Title: Homo sapiens TCTE1 (Dynein regulatory complex subunit 5) [Q5JU00]

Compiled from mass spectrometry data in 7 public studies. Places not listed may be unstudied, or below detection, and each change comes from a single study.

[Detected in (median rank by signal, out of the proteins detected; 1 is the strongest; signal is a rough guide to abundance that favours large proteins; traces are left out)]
* sperm — #1400 of 5000 (5 studies, 1100 to 3000)
* A549 cells (Homo sapiens with Influenza B virus) — #3100 of 5300 (1 study)

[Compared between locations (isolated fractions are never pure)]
* laser-microdissected epithelial cells from human fallopian tube lesions and high-grade serous carcinoma; FOXJ1-positive vs FOXJ1-negative epithelium: 1.6× higher (n=25)